# B1WC88 – UPF0729 protein C18orf32 homolog in Rattus norvegicus

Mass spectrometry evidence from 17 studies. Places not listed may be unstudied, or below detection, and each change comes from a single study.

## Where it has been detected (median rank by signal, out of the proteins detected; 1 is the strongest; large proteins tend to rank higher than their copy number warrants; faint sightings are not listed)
* INS-1 832/13 cells; #1200 of 3200 (1 study)
* oligodendrocyte precursor cells; #1400 of 3400 (1 study)
* frontal cortex; #2600 of 6700 (1 study)
* heart left ventricle; #1900 of 3400 (1 study)
* heart; #2200 of 4300 (2 studies, 1000 to 3300)
* cardiomyocytes; #2500 of 5500 (1 study)
* INS-1E cells; #3900 of 10000 (1 study)
* lateral septum; #2500 of 3800 (1 study)
* RCS cells; #2300 of 3400 (1 study)
* hippocampus; #3800 of 6800 (2 studies, 2300 to 5200)
* neurointermediate lobe of pituitary; #4200 of 7000 (1 study)

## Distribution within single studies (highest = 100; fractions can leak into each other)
* fractions of INS-1E cells: membranes 100, whole 83, nucleus 16, cytoplasm 7

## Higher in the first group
* bile acid diet (1% w/w, 10 days) vs control diet [colonic epithelial cells isolated from male Wistar Munich rats]: 1.3-fold (n=5)
* 24 h after oleic acid vs before treatment [lung tissue of rats]: 1.6-fold (n=3)

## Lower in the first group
* 7-day myotubes vs undifferentiated myoblasts [membrane-enriched fraction of rat L6 myoblast cell line differentiated into myotubes]: 1.5-fold (n=3)

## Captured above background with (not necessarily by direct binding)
* UV crosslinking vs no UV, after pacSph labelling [streptavidin pull-downs of pacSph-labelled sphingolipid-protein complexes from Sgpl1-knockout rat Ins1E cells]: 3.9-fold (n=4, technical repeats)

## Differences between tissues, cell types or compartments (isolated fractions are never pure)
* cytoplasm vs total lysate [Rattus norvegicus INS-1E cells]: 17-fold lower (n=3)
* nucleus vs total lysate [Rattus norvegicus INS-1E cells]: 5.5-fold lower (n=3)